# Uncharacterized protein (ENTPD6) in Gallus gallus

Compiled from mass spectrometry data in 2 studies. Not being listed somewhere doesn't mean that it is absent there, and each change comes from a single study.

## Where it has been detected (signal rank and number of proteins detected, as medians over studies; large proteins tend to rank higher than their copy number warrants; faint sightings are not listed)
- liver: no. 2100 of 5300 (1 study)

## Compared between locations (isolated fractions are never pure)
- migrasomes (collagen) vs cell body, in Gallus gallus embryo cells: 3x higher (n=3)
- migrasomes (trypsin) vs cell body, in Gallus gallus embryo cells: 2.4x higher (n=2)